Foxs1 – Forkhead box protein S1, Mus musculus

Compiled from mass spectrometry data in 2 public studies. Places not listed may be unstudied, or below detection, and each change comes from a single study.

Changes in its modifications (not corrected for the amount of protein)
* S138 phosphorylation (Q61574): chronic insulin vs untreated, both insulin-stimulated [mouse 3T3-L1 adipocytes differentiated in culture]: 1.6× higher (n=4)
* S138 phosphorylation (Q61574): TNF vs untreated, both insulin-stimulated [mouse 3T3-L1 adipocytes differentiated in culture]: 3.5× higher (n=4)
* S138 phosphorylation (Q61574): TNF vs untreated, both unstimulated [mouse 3T3-L1 adipocytes differentiated in culture]: 4.6× higher (n=4)
* S138 phosphorylation (Q61574): day 3 vs day 1 after plating, wild-type Erk1 [mouse NIH3T3 cell clones stably expressing human Erk1]: 7.8× higher (n=3)